## Crlf3 (Cytokine receptor-like factor 3) in Rattus norvegicus [M0RDG7]

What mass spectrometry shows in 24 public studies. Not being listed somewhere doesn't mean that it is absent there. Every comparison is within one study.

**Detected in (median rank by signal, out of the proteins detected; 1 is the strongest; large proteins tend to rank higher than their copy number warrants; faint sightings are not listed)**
NR8383 cells  no. 1400 of 6000 (1 study)
lung  no. 2700 of 7600 (2 studies, 2400 to 3000)
thymus  no. 2100 of 3800 (1 study)
testis  no. 2600 of 5600 (1 study)
cultured neuronal cells  no. 2900 of 6300 (1 study)
skeletal muscle  no. 2300 of 3400 (1 study)
cerebellar white matter  no. 2800 of 4900 (1 study)
trigeminal ganglion  no. 2700 of 4800 (1 study)
RCS cells  no. 2300 of 3400 (1 study)
astrocytes  no. 2400 of 3700 (1 study)
kidney  no. 3400 of 6500 (2 studies, 1900 to 4800)
PC12 cells  no. 2700 of 3900 (1 study)
primitive heart tube  no. 3800 of 7100 (1 study)
cerebellum molecular layer  no. 3300 of 5100 (1 study)
hippocampus  no. 4300 of 8000 (3 studies, 2500 to 5000)
neurointermediate lobe of pituitary  no. 4100 of 7400 (2 studies, 4100 to 4200)
cardiomyocytes  no. 3800 of 5500 (1 study)
spinal cord  no. 4300 of 7100 (1 study)
frontal cortex  no. 4300 of 6700 (1 study)
heart primordium  no. 4700 of 7200 (1 study)
bone marrow mesenchymal stromal cells  no. 4900 of 7300 (1 study)
INS-1E cells  no. 6100 of 10000 (1 study)

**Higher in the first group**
angiotumoroid (tumor cells plus microvascular fragments) vs microvascular fragment spheroid [angiotumoroids of primary rat breast tumor cells co-cultured with adipose-derived microvascular fragments in low-attachment culture vs spheroids of rat adipose-derived microvascular fragments grown in low-attachment culture]: 1.7x (n=4)
Tbx18 transduction vs GFP transduction [neonatal rat ventricular myocytes in culture]: 1.4x (n=5)

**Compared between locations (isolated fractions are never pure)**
cytoplasm vs total lysate [Rattus norvegicus INS-1E cells]: 2x higher (n=3)
lung vs kidney [Rattus norvegicus]: 1.6x lower (n=4)
testis vs kidney [Rattus norvegicus]: 1.6x lower (n=4)